Gallus gallus Uracil-DNA glycosylase (UNG)

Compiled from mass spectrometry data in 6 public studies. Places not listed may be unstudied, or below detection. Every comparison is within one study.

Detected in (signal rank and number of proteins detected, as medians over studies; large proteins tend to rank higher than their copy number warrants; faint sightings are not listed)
DT40 cells | no. 2700 of 5100 (2 studies, 2700 to 2800)
brain | no. 3200 of 6300 (1 study)
midbrain | no. 3600 of 5800 (1 study)
chondrogenic micromass culture | no. 3700 of 5900 (1 study)

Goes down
chondrogenic micromass cultures from chicken embryonic limb bud chondroprogenitor cells | day 6 vs day 1 of chondrogenic culture | quantified only in Day 1 (n=3)

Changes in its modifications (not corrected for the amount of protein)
S22 phosphorylation (Q8AYC6): chicken embryos (blastoderm) | 4 h incubation at 37.8 °C vs diapause | 1.6x higher (n=3)
S53 phosphorylation (Q8AYC6): chicken embryos (blastoderm) | cold storage at 16 °C for 1 day vs fresh | 1.3x lower (n=3)
S53 phosphorylation (Q8AYC6): chicken embryos (blastoderm) | 4 h incubation at 37.8 °C vs diapause | 2.2x higher (n=3)